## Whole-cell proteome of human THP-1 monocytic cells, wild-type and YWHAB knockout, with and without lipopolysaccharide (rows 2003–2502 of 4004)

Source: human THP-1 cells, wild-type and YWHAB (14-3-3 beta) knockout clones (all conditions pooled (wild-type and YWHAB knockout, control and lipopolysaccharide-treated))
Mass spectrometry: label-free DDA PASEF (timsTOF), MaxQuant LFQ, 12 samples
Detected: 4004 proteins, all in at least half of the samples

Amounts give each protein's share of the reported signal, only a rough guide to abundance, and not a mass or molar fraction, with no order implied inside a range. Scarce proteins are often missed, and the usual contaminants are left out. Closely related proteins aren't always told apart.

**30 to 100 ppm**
Aladin (AAAS); Alpha- and gamma-adaptin-binding protein p34 (AAGAB); Angio-associated migratory cell protein (AAMP); L-aminoadipate-semialdehyde dehydrogenase-phosphopantetheinyl transferase (AASDHPPT); 3-ketoacyl-CoA thiolase, peroxisomal (ACAA1); Short-chain specific acyl-CoA dehydrogenase, mitochondrial (ACADS); Acyl-coenzyme A thioesterase 1 (ACOT1/ACOT2); Acyl-coenzyme A thioesterase 13 (ACOT13); Acetyl-coenzyme A synthetase, cytoplasmic (ACSS2); S-adenosylhomocysteine hydrolase-like protein 1 (AHCYL1); Adenylate kinase isoenzyme 1 (AK1); GTP:AMP phosphotransferase AK3, mitochondrial (AK3); A-kinase anchor protein 8-like (AKAP8L); Aldehyde dehydrogenase family 3 member A2 (ALDH3A2); Chitobiosyldiphosphodolichol beta-mannosyltransferase (ALG1); UDP-N-acetylglucosamine transferase subunit ALG13 (ALG13); Anaphase-promoting complex subunit 7 (ANAPC7); AP-2 complex subunit alpha-2 (AP2A2); AP-3 complex subunit sigma-1 (AP3S1); Apolipoprotein B receptor (APOBR); DCC-interacting protein 13-alpha (APPL1); Arfaptin-1 (ARFIP1); Arginine and glutamate-rich protein 1 (ARGLU1); Rho GTPase-activating protein 4 (ARHGAP4); Rho guanine nucleotide exchange factor 7 (ARHGEF7); AT-rich interactive domain-containing protein 1A (ARID1A).
ADP-ribosylation factor-like protein 1 (ARL1); ADP-ribosylation factor-like protein 8A (ARL8A); Armadillo repeat-containing protein 1 (ARMC1); Armadillo repeat-containing protein 6 (ARMC6); Damage-control phosphatase ARMT1 (ARMT1); Actin-related protein 2/3 complex subunit 1A (ARPC1A); Ubiquitin-like modifier-activating enzyme ATG7 (ATG7); V-type proton ATPase subunit C 1 (ATP6V1C1); BRISC and BRCA1-A complex member 1 (BABAM1); Branched-chain-amino-acid aminotransferase, cytosolic (BCAT1); Lys-63-specific deubiquitinase BRCC36 (BRCC3); Bromodomain-containing protein 4 (BRD4); Protein BRICK1 (BRK1); Tyrosine-protein kinase BTK (BTK); Protein BUD31 homolog (BUD31); Protein C10 (C12orf57); Calcium-binding protein 39 (CAB39); F-actin-capping protein subunit alpha-2 (CAPZA2); Calcium-regulated heat-stable protein 1 (CARHSP1); Cysteine--tRNA ligase, cytoplasmic (CARS1); Coiled-coil domain-containing protein 43 (CCDC43); Coiled-coil domain-containing protein 6 (CCDC6); Cyclin-K (CCNK); Vacuolar fusion protein CCZ1 homolog (CCZ1/CCZ1B); CD151 antigen (CD151); CD2 antigen cytoplasmic tail-binding protein 2 (CD2BP2).
Myeloid cell surface antigen CD33 (CD33); CD63 antigen (CD63); CD70 antigen (CD70); Translation initiation factor eIF2 assembly protein (CDC123); Cell division cycle protein 16 homolog (CDC16); Parafibromin (CDC73); Cyclin-dependent kinase 11B (CDK11B/CDK11A); CDK5 regulatory subunit-associated protein 3 (CDK5RAP3); CDKN2A-interacting protein (CDKN2AIP); CDKN2AIP N-terminal-like protein (CDKN2AIPNL); CCAAT/enhancer-binding protein alpha (CEBPA); CCAAT/enhancer-binding protein delta (CEBPD); Centromere protein V (CENPV); Craniofacial development protein 1 (CFDP1); Cyclic GMP-AMP synthase (CGAS); Charged multivesicular body protein 3 (CHMP3); Chromatin accessibility complex protein 1 (CHRAC1); Cytoskeleton-associated protein 5 (CKAP5); Clathrin interactor 1 (CLINT1); Mitochondrial disaggregase (CLPB); Lipid scramblase CLPTM1L (CLPTM1L); Clustered mitochondria protein homolog (CLUH); CCHC-type zinc finger nucleic acid binding protein (CNBP); 2',3'-cyclic-nucleotide 3'-phosphodiesterase (CNP); COMM domain-containing protein 9 (COMMD9); 2-methoxy-6-polyprenyl-1,4-benzoquinol methylase, mitochondrial (COQ5).
Atypical kinase COQ8A, mitochondrial (COQ8A); Copine-3 (CPNE3); Oxygen-dependent coproporphyrinogen-III oxidase, mitochondrial (CPOX); Cleavage and polyadenylation specificity factor subunit 3 (CPSF3); Cysteine-rich protein 1 (CRIP1); Cleavage stimulation factor subunit 3 (CSTF3); C-terminal-binding protein 2 (CTBP2); Cullin-2 (CUL2); Lariat debranching enzyme (DBR1); DDB1- and CUL4-associated factor 7 (DCAF7); DDRGK domain-containing protein 1 (DDRGK1); Probable ATP-dependent RNA helicase DDX20 (DDX20); Probable ATP-dependent RNA helicase DDX28 (DDX28); Probable ATP-dependent RNA helicase DDX41 (DDX41); Probable ATP-dependent RNA helicase DDX52 (DDX52); Deoxyribose-phosphate aldolase (DERA); Delta(24)-sterol reductase (DHCR24); Dehydrogenase/reductase SDR family member 9 (DHRS9); ATP-dependent RNA helicase DHX30 (DHX30); Probable ATP-dependent RNA helicase DHX37 (DHX37); ATP-dependent RNA helicase DHX8 (DHX8); Dynein axonemal assembly factor 10 (DNAAF10); DnaJ homolog subfamily C member 11 (DNAJC11); DnaJ homolog subfamily C member 2 (DNAJC2); Deoxynucleotidyltransferase terminal-interacting protein 2 (DNTTIP2); Docking protein 3 (DOK3).
Protein DOP1B (DOP1B); tRNA-dihydrouridine(47) synthase [NAD(P)(+)]-like (DUS3L); Dual specificity protein phosphatase 3 (DUSP3); Dynein light chain Tctex-type 1 (DYNLT1); Enoyl-CoA delta isomerase 2 (ECI2); ER degradation-enhancing alpha-mannosidase-like protein 3 (EDEM3); EH domain-containing protein 4 (EHD4); Translation initiation factor eIF2B subunit delta (EIF2B4); Translation initiation factor eIF2B subunit epsilon (EIF2B5); Engulfment and cell motility protein 2 (ELMO2); ER membrane protein complex subunit 2 (EMC2); Endoplasmic reticulum membrane protein complex subunit 7 (EMC7); Enolase-phosphatase E1 (ENOPH1); Eosinophil peroxidase (EPX); ERI1 exoribonuclease 3 (ERI3); Electron transfer flavoprotein-ubiquinone oxidoreductase, mitochondrial (ETFDH); Exosome complex component RRP4 (EXOSC2); Exosome complex component MTR3 (EXOSC6); Exosome complex component RRP43 (EXOSC8); Exosome complex component RRP45 (EXOSC9); Histone-lysine N-methyltransferase EZH2 (EZH2); Acyl-CoA 6-desaturase (FADS2); Protein FAM3C (FAM3C); Fanconi anemia group I protein (FANCI); High affinity immunoglobulin epsilon receptor subunit gamma (FCER1G); F-BAR domain only protein 2 (FCHO2).
NADPH:adrenodoxin oxidoreductase, mitochondrial (FDXR); FAD synthase (FLAD1); Flotillin-1 (FLOT1); Fragile X messenger ribonucleoprotein 1 (FMR1); Ketosamine-3-kinase (FN3KRP); Protein FRG1 (FRG1); pre-rRNA 2'-O-ribose RNA methyltransferase FTSJ3 (FTSJ3); N-acetylgalactosamine-6-sulfatase (GALNS); N-acetylgalactosaminyltransferase 7 (GALNT7); GTPase-activating protein and VPS9 domain-containing protein 1 (GAPVD1); Gamma-glutamylaminecyclotransferase (GGACT); Glucose-induced degradation protein 8 homolog (GID8); Glutaredoxin-related protein 5, mitochondrial (GLRX5); Mannose-1-phosphate guanylyltransferase catalytic subunit beta (GMPPB); GMP reductase 2 (GMPR2); Guanine nucleotide-binding protein subunit alpha-13 (GNA13); Guanine nucleotide-binding protein subunit beta-4 (GNB4); Guanine nucleotide-binding protein G(I)/G(S)/G(O) subunit gamma-5 (GNG5); Guanine nucleotide-binding protein-like 3-like protein (GNL3L); Golgi phosphoprotein 3-like (GOLPH3L); GPI-anchor transamidase component GPAA1 (GPAA1); COP9 signalosome complex subunit 1 (GPS1); Glutathione S-transferase Mu 1 (GSTM1/GSTM4); Histone H1.0 (H1-0); Hydroxyacylglutathione hydrolase, mitochondrial (HAGH); Haloacid dehalogenase-like hydrolase domain-containing 5 (HDHD5).
Protein HGH1 homolog (HGH1); 3-hydroxyisobutyryl-CoA hydrolase, mitochondrial (HIBCH); Histamine N-methyltransferase (HNMT); Estradiol 17-beta-dehydrogenase 11 (HSD17B11); Heat shock 70 kDa protein 14 (HSPA14); 17S U2 SnRNP complex component HTATSF1 (HTATSF1); Putative hydroxypyruvate isomerase (HYI); Iron-sulfur cluster assembly factor IBA57, mitochondrial (IBA57); Insulin-degrading enzyme (IDE); Interferon-induced 35 kDa protein (IFI35); Immunoglobulin-binding protein 1 (IGBP1); Insulin-like growth factor 2 mRNA-binding protein 3 (IGF2BP3); DNA-binding protein Ikaros (IKZF1); Integrin-linked kinase-associated serine/threonine phosphatase 2C (ILKAP); Inosine-5'-monophosphate dehydrogenase 1 (IMPDH1); Phosphatidylinositol 3,4,5-trisphosphate 5-phosphatase 2 (INPPL1); Isochorismatase domain-containing protein 1 (ISOC1); Pre-mRNA-splicing factor ISY1 homolog (ISY1); Inositol-3-phosphate synthase 1 (ISYNA1); Integrin alpha-L (ITGAL); Bifunctional arginine demethylase and lysyl-hydroxylase JMJD6 (JMJD6); Alpha-ketoglutarate dehydrogenase component 4 (KGD4); Kinesin-like protein KIF2A (KIF2A); Chromosome-associated kinesin KIF4A (KIF4A/KIF4B); Kinesin-like protein KIFC1 (KIFC1); Kinesin light chain 1 (KLC1).
Protein KTI12 homolog (KTI12); Kynurenine--oxoglutarate transaminase 3 (KYAT3); Ragulator complex protein LAMTOR3 (LAMTOR3); Ragulator complex protein LAMTOR5 (LAMTOR5); La-related protein 7 (LARP7); LEM domain-containing protein 2 (LEMD2); Inner nuclear membrane protein Man1 (LEMD3); Leukocyte receptor cluster member 8 (LENG8); DNA ligase 3 (LIG3); Leucyl-cystinyl aminopeptidase (LNPEP); Protein LTV1 homolog (LTV1); Cell growth-regulating nucleolar protein (LYAR); Acyl-protein thioesterase 2 (LYPLA2); Lysophospholipase-like protein 1 (LYPLAL1); Leucine zipper transcription factor-like protein 1 (LZTFL1); Cation-dependent mannose-6-phosphate receptor (M6PR); Melanoma-associated antigen D2 (MAGED2); Protein MAK16 homolog (MAK16); Microtubule-associated protein 1S (MAP1S); Methyl-CpG-binding domain protein 3 (MBD3); Methylcrotonoyl-CoA carboxylase subunit alpha, mitochondrial (MCCC1); Midasin (MDN1); Protein MEMO1 (MEMO1); LRP chaperone MESD (MESD); Mitofusin-2 (MFN2); Methylated-DNA--protein-cysteine methyltransferase (MGMT).
Migration and invasion enhancer 1 (MIEN1); Target of rapamycin complex subunit LST8 (MLST8); MOB-like protein phocein (MOB4); Protein MON2 homolog (MON2); ATPase MORC2 (MORC2); Mitochondrial pyruvate carrier 1 (MPC1); 55 kDa erythrocyte membrane protein (MPP1); Double-strand break repair protein MRE11 (MRE11); MORF4 family-associated protein 1 (MRFAP1); Large ribosomal subunit protein uL13m (MRPL13); Large ribosomal subunit protein uL15m (MRPL15); Large ribosomal subunit protein uL16m (MRPL16); Large ribosomal subunit protein uL23m (MRPL23); Large ribosomal subunit protein bL28m (MRPL28); Large ribosomal subunit protein uL3m (MRPL3); Large ribosomal subunit protein mL37 (MRPL37); Large ribosomal subunit protein mL38 (MRPL38); Large ribosomal subunit protein mL40 (MRPL40); Large ribosomal subunit protein mL41 (MRPL41); Large ribosomal subunit protein uL29m (MRPL47); Large ribosomal subunit protein mL48 (MRPL48); Large ribosomal subunit protein mL49 (MRPL49); Large ribosomal subunit protein mL50 (MRPL50); Large ribosomal subunit protein mL52 (MRPL52); Large ribosomal subunit protein mL53 (MRPL53); Large ribosomal subunit protein mL62 (MRPL58).
Small ribosomal subunit protein uS10m (MRPS10); Large ribosomal subunit protein mL66 (MRPS18A); Small ribosomal subunit protein mS26 (MRPS26); Small ribosomal subunit protein mS27 (MRPS27); Small ribosomal subunit protein bS1m (MRPS28); Small ribosomal subunit protein mS35 (MRPS35); Small ribosomal subunit protein uS7m (MRPS7); Small ribosomal subunit protein uS9m (MRPS9); Metallothionein-1X (MT1X); Monofunctional C1-tetrahydrofolate synthase, mitochondrial (MTHFD1L); Bifunctional methylenetetrahydrofolate dehydrogenase/cyclohydrolase, mitochondrial (MTHFD2); Metaxin-2 (MTX2); Mitotic-spindle organizing protein 1 (MZT1); NAD kinase 2, mitochondrial (NADK2); RNA cytidine acetyltransferase (NAT10); ATP-dependent (S)-NAD(P)H-hydrate dehydratase (NAXD); Condensin-2 complex subunit D3 (NCAPD3); Nuclear cap-binding protein subunit 3 (NCBP3); Nucleoporin NDC1 (NDC1); Protein NDRG3 (NDRG3); NADH dehydrogenase [ubiquinone] 1 alpha subcomplex subunit 7 (NDUFA7); NADH dehydrogenase [ubiquinone] 1 alpha subcomplex assembly factor 3 (NDUFAF3); NADH dehydrogenase [ubiquinone] 1 beta subcomplex subunit 3 (NDUFB3); NADH dehydrogenase [ubiquinone] 1 beta subcomplex subunit 5, mitochondrial (NDUFB5); NADH dehydrogenase [ubiquinone] 1 beta subcomplex subunit 8, mitochondrial (NDUFB8); NADH dehydrogenase [ubiquinone] iron-sulfur protein 5 (NDUFS5).
NADH dehydrogenase [ubiquinone] iron-sulfur protein 6, mitochondrial (NDUFS6); Adaptin ear-binding coat-associated protein 2 (NECAP2); Serine/threonine-protein kinase Nek9 (NEK9); Negative elongation factor A (NELFA); Negative elongation factor E (NELFE); NFATC2-interacting protein (NFATC2IP); Nuclear transcription factor Y subunit alpha (NFYA); MKI67 FHA domain-interacting nucleolar phosphoprotein (NIFK); Notchless protein homolog 1 (NLE1); 60S ribosomal export protein NMD3 (NMD3); Nucleolar complex protein 4 homolog (NOC4L); Nucleolar protein 6 (NOL6); Nitric oxide synthase-interacting protein (NOSIP); Ribosome biogenesis protein NSA2 homolog (NSA2); 5'-nucleotidase domain-containing protein 1 (NT5DC1); Cytosolic Fe-S cluster assembly factor NUBP1 (NUBP1); NudC domain-containing protein 1 (NUDCD1); NudC domain-containing protein 3 (NUDCD3); Nuclear pore complex protein Nup107 (NUP107); Nuclear pore complex protein Nup160 (NUP160); Nuclear pore complex protein Nup214 (NUP214); Nucleoporin p54 (NUP54); Nucleoporin p58/p45 (NUP58); Nuclear pore complex protein Nup85 (NUP85); Nuclear pore complex protein Nup98-Nup96 (NUP98); Nuclear valosin-containing protein-like (NVL).
Opioid growth factor receptor (OGFR); Protein OS-9 (OS9); Oxysterol-binding protein 1 (OSBP); Oxysterol-binding protein-related protein 8 (OSBPL8); Poly(A) polymerase alpha (PAPOLA); Lymphokine-activated killer T-cell-originated protein kinase (PBK); PCI domain-containing protein 2 (PCID2); PCNA-associated factor (PCLAF); Pericentriolar material 1 protein (PCM1); Programmed cell death protein 10 (PDCD10); Phosducin-like protein 3 (PDCL3); Pyruvate dehydrogenase protein X component, mitochondrial (PDHX); PDZ and LIM domain protein 7 (PDLIM7); Pyruvate dehydrogenase phosphatase regulatory subunit, mitochondrial (PDPR); Platelet endothelial cell adhesion molecule (PECAM1); PHD finger protein 10 (PHF10); PHD finger protein 6 (PHF6); PH-interacting protein (PHIP); Phosphatidylinositol-binding clathrin assembly protein (PICALM); GPI-anchor transamidase (PIGK); GPI-anchor transamidase component PIGT (PIGT); Phosphatidylinositol 3-kinase regulatory subunit alpha (PIK3R1); Phosphatidylinositol 5-phosphate 4-kinase type-2 alpha (PIP4K2A); 1-phosphatidylinositol 4,5-bisphosphate phosphodiesterase beta-2 (PLCB2); 1-phosphatidylinositol 4,5-bisphosphate phosphodiesterase eta-1 (PLCH1); Protein PML (PML).
DNA polymerase delta subunit 3 (POLD3); Polymerase delta-interacting protein 2 (POLDIP2); DNA-directed RNA polymerase I subunit RPA1 (POLR1A); DNA-directed RNA polymerases I and III subunit RPAC2 (POLR1D); DNA-directed RNA polymerase I subunit RPA43 (POLR1F); DNA-directed RNA polymerase I subunit RPA34 (POLR1G); DNA-directed RNA polymerase II subunit RPB3 (POLR2C); DNA-directed RNA polymerase II subunit RPB7 (POLR2G); DNA-directed RNA polymerase III subunit RPC1 (POLR3A); NADPH--cytochrome P450 reductase (POR); Suppressor of SWI4 1 homolog (PPAN); Peptidyl-prolyl cis-trans isomerase G (PPIG); Protein phosphatase 1 regulatory subunit 12A (PPP1R12A); Serine/threonine-protein phosphatase 2A 55 kDa regulatory subunit B alpha isoform (PPP2R2A); Serine/threonine-protein phosphatase 2A 56 kDa regulatory subunit delta isoform (PPP2R5D); Serine/threonine-protein phosphatase 4 regulatory subunit 2 (PPP4R2); Protein regulator of cytokinesis 1 (PRC1); 5'-AMP-activated protein kinase catalytic subunit alpha-1 (PRKAA1); Protein kinase C alpha type (PRKCA); Interferon-inducible double-stranded RNA-dependent protein kinase activator A (PRKRA); Serine/threonine-protein kinase PRP4 homolog (PRP4K); Protein PRRC2A (PRRC2A); Proteasome subunit beta type-5 (PSMB5); 26S proteasome non-ATPase regulatory subunit 10 (PSMD10); 26S proteasome non-ATPase regulatory subunit 9 (PSMD9); Proteasome inhibitor PI31 subunit (PSMF1).
Proteasome assembly chaperone 2 (PSMG2); Polypyrimidine tract-binding protein 3 (PTBP3); Prostaglandin E synthase 2 (PTGES2); Protein-tyrosine kinase 2-beta (PTK2B); Serine/threonine-protein phosphatase 2A activator (PTPA); Putative peptidyl-tRNA hydrolase PTRHD1 (PTRHD1); Pumilio homolog 1 (PUM1); Periodic tryptophan protein 1 homolog (PWP1); Pyrroline-5-carboxylate reductase 1, mitochondrial (PYCR1); Glycogen phosphorylase, brain form (PYGB); Uncharacterized protein FLJ45252 (Q6ZSR9); Queuine tRNA-ribosyltransferase catalytic subunit 1 (QTRT1); Ras-related protein Rab-21 (RAB21); Ras-related protein Rab-35 (RAB35); Rab3 GTPase-activating protein catalytic subunit (RAB3GAP1); Ras-related protein Rab-8B (RAB8B); Rab GTPase-activating protein 1-like (RABGAP1L); DNA repair protein RAD50 (RAD50); Ras-related protein Ral-B (RALB); Ran-binding protein 10 (RANBP10); Ran-binding protein 9 (RANBP9); Retinoblastoma-binding protein 5 (RBBP5); RNA-binding protein 10 (RBM10); RNA-binding protein 15 (RBM15); RNA-binding protein 28 (RBM28); RNA-binding protein 34 (RBM34).
RNA-binding protein 42 (RBM42); RNA-binding motif, single-stranded-interacting protein 1 (RBMS1); Recombining binding protein suppressor of hairless (RBPJ); Radixin (RDX); ATP-dependent DNA helicase Q1 (RECQL); Transcription factor p65 (RELA); RalBP1-associated Eps domain-containing protein 1 (REPS1); DNA-binding protein RFX5 (RFX5); Mitochondrial Rho GTPase 2 (RHOT2); 2-iminobutanoate/2-iminopropanoate deaminase (RIDA); Telomere-associated protein RIF1 (RIF1); RILP-like protein 2 (RILPL2); E3 ubiquitin-protein ligase BRE1A (RNF20); E3 ubiquitin-protein ligase BRE1B (RNF40); mRNA-capping enzyme (RNGTT); mRNA cap guanine-N(7) methyltransferase (RNMT); RNA polymerase II-associated protein 1 (RPAP1); RNA polymerase II-associated protein 3 (RPAP3); Ribose-5-phosphate isomerase (RPIA); Ribosomal protein S6 kinase alpha-1 (RPS6KA1); Ras-responsive element-binding protein 1 (RREB1); Replication termination factor 2 (RTF2); RUN and FYVE domain-containing protein 1 (RUFY1); Protein S100-A10 (S100A10); U4/U6.U5 tri-snRNP-associated protein 1 (SART1); Ribosome maturation protein SBDS (SBDS).
Selenocysteine lyase (SCLY); Stromal cell-derived factor 2 (SDF2); Protein transport protein Sec23A (SEC23A); Protein sel-1 homolog 1 (SEL1L); Selenide, water dikinase 2 (SEPHS2); Leukocyte elastase inhibitor (SERPINB1); SH3 domain-binding protein 1 (SH3BP1/BARGIN); SHC-transforming protein 1 (SHC1); Kanadaptin (SLC4A1AP); High affinity cationic amino acid transporter 1 (SLC7A1); Large neutral amino acids transporter small subunit 1 (SLC7A5); Schlafen family member 11 (SLFN11); SWI/SNF-related matrix-associated actin-dependent regulator of chromatin subfamily D member 2 (SMARCD2); SNARE-associated protein Snapin (SNAPIN); Vacuolar-sorting protein SNF8 (SNF8); Beta-1-syntrophin (SNTB1); Sorting nexin-6 (SNX6); Protein Spindly (SPDL1); Spindlin-1 (SPIN1); Spectrin alpha chain, non-erythrocytic 1 (SPTAN1); Spectrin beta chain, non-erythrocytic 1 (SPTBN1); Sorcin (SRI); Signal recognition particle 19 kDa protein (SRP19); SRSF protein kinase 1 (SRPK1); Serine/arginine-rich splicing factor 4 (SRSF4); RNA polymerase II subunit A C-terminal domain phosphatase SSU72 (SSU72).
Double-stranded RNA-binding protein Staufen homolog 2 (STAU2); E3 ubiquitin-protein ligase CHIP (STUB1); Syntaxin-binding protein 3 (STXBP3); Transcription elongation factor SPT4 (SUPT4H1); Switch-associated protein 70 (SWAP70); Synapse-associated protein 1 (SYAP1); Transcription initiation factor TFIID subunit 10 (TAF10); Serine/threonine-protein kinase TAO3 (TAOK3); tRNA (guanosine(18)-2'-O)-methyltransferase TARBP1 (TARBP1); TBC1 domain family member 13 (TBC1D13); TBC1 domain family member 15 (TBC1D15); Tubulin-specific chaperone C (TBCC); Transducin beta-like protein 2 (TBL2); Transducin beta-like protein 3 (TBL3); FAST kinase domain-containing protein 4 (TBRG4); Tyrosyl-DNA phosphodiesterase 1 (TDP1); Testis-expressed protein 30 (TEX30); THO complex subunit 1 (THOC1); Mitochondrial import inner membrane translocase subunit Tim17-A (TIMM17A); Mitochondrial import inner membrane translocase subunit Tim9 (TIMM9); Transmembrane 9 superfamily member 3 (TM9SF3); Transmembrane emp24 domain-containing protein 4 (TMED4); Transmembrane emp24 domain-containing protein 5 (TMED5); Transmembrane protein 205 (TMEM205); Protein disulfide-isomerase TMX3 (TMX3); Transportin-3 (TNPO3).
Tensin-3 (TNS3); Tropomyosin alpha-4 chain (TPM4); Trafficking protein particle complex subunit 3 (TRAPPC3); E3 ubiquitin-protein ligase TRIM33 (TRIM33); E3 ubiquitin-protein ligase TRIP12 (TRIP12); Activating signal cointegrator 1 (TRIP4); tRNA methyltransferase 10 homolog C (TRMT10C); tRNA (adenine(58)-N(1))-methyltransferase non-catalytic subunit TRM6 (TRMT6); Tetratricopeptide repeat protein 4 (TTC4); Gamma-tubulin complex component 2 (TUBGCP2); Twinfilin-2 (TWF2); Gamma-taxilin (TXLNG); Thioredoxin, mitochondrial (TXN2); Thioredoxin domain-containing protein 9 (TXNDC9); Ubiquitin-ribosomal protein eL40 fusion protein (UBA52); Ubiquitin-associated domain-containing protein 2 (UBAC2); Ubiquitin-associated protein 2 (UBAP2); Ubiquitin-conjugating enzyme E2 E1 (UBE2E1); Ubiquitin-conjugating enzyme E2 R2 (UBE2R2); Ubiquitin domain-containing protein UBFD1 (UBFD1); Ubiquitin-like protein 4A (UBL4A); Ubiquitin-like domain-containing CTD phosphatase 1 (UBLCP1); Ubiquilin-4 (UBQLN4); E3 ubiquitin-protein ligase UBR4 (UBR4); UBX domain-containing protein 4 (UBXN4); UDP-glucose 6-dehydrogenase (UGDH).
Ubiquinol-cytochrome c reductase complex assembly factor 2 (UQCC2); Ubiquitin carboxyl-terminal hydrolase 8 (USP8); U3 small nucleolar RNA-associated protein 14 homolog A (UTP14A); Vesicle-associated membrane protein 7 (VAMP7); Vesicle-associated membrane protein-associated protein B/C (VAPB); Vacuolar protein sorting-associated protein 33B (VPS33B); Vacuolar protein-sorting-associated protein 36 (VPS36); Vacuolar protein sorting-associated protein 4A (VPS4A); Actin-binding protein WASF2 (WASF2); WASH complex subunit 2A (WASHC2A/WASHC2C); WW domain-binding protein 11 (WBP11); WW domain-binding protein 2 (WBP2); WD repeat-containing protein 26 (WDR26); WD repeat-containing protein 3 (WDR3); WD repeat-containing protein 43 (WDR43); WD repeat-containing protein 76 (WDR76); WD repeat-containing protein 91 (WDR91); Pre-mRNA-splicing regulator WTAP (WTAP); Exportin-4 (XPO4); DNA repair protein XRCC1 (XRCC1); Tyrosine-protein kinase Yes (YES1/SRC/FYN); YLP motif-containing protein 1 (YLPM1); Zinc finger CCCH domain-containing protein 14 (ZC3H14); Zinc finger CCCH domain-containing protein 15 (ZC3H15); Zinc finger CCCH domain-containing protein 4 (ZC3H4); Zinc finger C3HC-type protein 1 (ZC3HC1).
Zinc finger CCHC domain-containing protein 8 (ZCCHC8); Zinc finger protein 638 (ZNF638); Zinc finger protein 706 (ZNF706); Protein ZNRD2 (ZNRD2); Zinc finger protein ZPR1 (ZPR1); Centromere/kinetochore protein zw10 homolog (ZW10).